# Ovis aries JEQ12_008321, Tropomyosin alpha-3 chain-like [A0A836CSP8]

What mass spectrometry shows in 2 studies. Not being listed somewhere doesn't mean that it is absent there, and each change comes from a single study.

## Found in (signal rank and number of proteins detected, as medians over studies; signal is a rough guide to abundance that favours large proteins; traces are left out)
- liver  #710 of 4800 (1 study)

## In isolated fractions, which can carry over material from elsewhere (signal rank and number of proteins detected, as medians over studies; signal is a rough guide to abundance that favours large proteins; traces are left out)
- amniotic epithelial cells, microvesicle-depleted culture medium  #350 of 2100 (1 study)
- amniotic epithelial cells, culture medium  #440 of 2400 (1 study)